== LOC_Os03g50850 – Splicing factor 3A subunit 3, putative, expressed, Oryza sativa ==

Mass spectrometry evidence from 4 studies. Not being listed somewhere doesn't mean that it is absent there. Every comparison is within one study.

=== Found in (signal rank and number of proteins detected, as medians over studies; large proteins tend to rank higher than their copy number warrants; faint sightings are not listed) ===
  leaf  #1000 of 2900 (3 studies, 580 to 1100)
  leaf (Oryza sativa with Magnaporthe oryzae)  #1200 of 2300 (1 study)
  shoot (Oryza sativa with Rhizoctonia solani)  #2800 of 4300 (1 study)
  shoot  #2900 of 4300 (1 study)